== Ixodes ricinus V5HZA2, Putative splicing factor proline-and glutamine-rich ==

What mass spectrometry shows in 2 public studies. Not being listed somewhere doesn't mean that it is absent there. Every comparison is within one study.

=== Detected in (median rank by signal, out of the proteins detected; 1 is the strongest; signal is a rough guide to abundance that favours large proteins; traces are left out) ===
midgut — #160 of 940 (2 studies, 140 to 190)

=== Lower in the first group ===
midgut of Ixodes ricinus nymphs | two days of feeding vs unfed | 6.6-fold (n=3)
midgut of Ixodes ricinus nymphs | fully fed vs unfed | 6.1-fold (n=3)
midgut of adult female Ixodes ricinus ticks | 3 days of feeding vs unfed | 1.7-fold (n=3)
midgut of adult female Ixodes ricinus ticks | 5 days of feeding vs unfed | 3.4-fold (n=3)
midgut of adult female Ixodes ricinus ticks | 6 days after detachment vs unfed | 5.1-fold (n=3)
midgut of adult female Ixodes ricinus ticks | 11 days after detachment vs unfed | 7.3-fold (n=3)